## RENBP (N-acylglucosamine 2-epimerase) in Canis lupus

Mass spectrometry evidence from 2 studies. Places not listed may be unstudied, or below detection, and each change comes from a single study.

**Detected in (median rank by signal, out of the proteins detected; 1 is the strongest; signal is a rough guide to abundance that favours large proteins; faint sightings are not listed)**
* SI-6 cells (Canis lupus familiaris with Influenza A virus)  #910 of 1300 (1 study)
* MDCK cells (Canis lupus familiaris with Influenza A virus)  #920 of 1300 (1 study)
* endothelial colony-forming cells  #3000 of 7200 (1 study)